== Candida albicans orf19.11626 Glutathione-disulfide reductase [Q59NQ2] ==

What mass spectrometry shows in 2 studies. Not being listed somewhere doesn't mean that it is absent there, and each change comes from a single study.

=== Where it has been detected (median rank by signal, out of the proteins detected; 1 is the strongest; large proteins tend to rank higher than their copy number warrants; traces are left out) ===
* cultured cells; no. 2200 of 3300 (1 study)
* bone marrow-derived macrophages (Mus musculus with Candida albicans); no. 6400 of 9300 (1 study)

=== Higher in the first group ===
* Spider medium vs YNB minimal medium, in Candida albicans SC5314 cells: 3.7-fold (n=4)